Rattus norvegicus Histidine ammonia-lyase (Hal)

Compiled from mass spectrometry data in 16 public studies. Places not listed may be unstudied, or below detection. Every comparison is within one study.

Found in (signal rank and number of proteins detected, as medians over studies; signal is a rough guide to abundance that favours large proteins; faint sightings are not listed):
- liver [no. 270 of 3000 (14 studies, middle half 230 to 420)]
- primary hepatocytes [no. 940 of 2200 (1 study)]

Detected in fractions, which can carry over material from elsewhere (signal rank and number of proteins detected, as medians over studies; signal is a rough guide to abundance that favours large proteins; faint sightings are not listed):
- liver, microsomes [no. 730 of 5400 (1 study)]

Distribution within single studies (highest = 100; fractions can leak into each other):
- liver 100

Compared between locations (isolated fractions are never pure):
- brain vs liver [Rattus norvegicus]: quantified only in liver (n=3)
- kidney vs liver [Rattus norvegicus]: quantified only in liver (n=3)
- testis vs liver, both fresh frozen [Rattus norvegicus]: 6.4× lower (n=4)
- testis vs liver [Rattus norvegicus]: quantified only in liver (n=3)